**Trypanosoma cruzi Tc00.1047053511367.220, NTF2 domain-containing protein**

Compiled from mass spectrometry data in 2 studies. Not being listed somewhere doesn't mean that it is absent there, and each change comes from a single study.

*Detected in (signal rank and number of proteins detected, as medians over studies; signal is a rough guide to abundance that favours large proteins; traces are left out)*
* amastigotes | #110 of 4700 (1 study)
* trypomastigotes | #280 of 3400 (1 study)
* epimastigotes | #630 of 7500 (1 study)
* cultured cells | #430 of 1900 (1 study)
* cultured cells | #610 of 1900 (1 study)

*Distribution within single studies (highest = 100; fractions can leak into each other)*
* amastigotes 100, trypomastigotes 44, epimastigotes 20

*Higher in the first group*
* amastigote vs epimastigote stage, in Trypanosoma cruzi CL Brener parasites: 4.8-fold (n=8)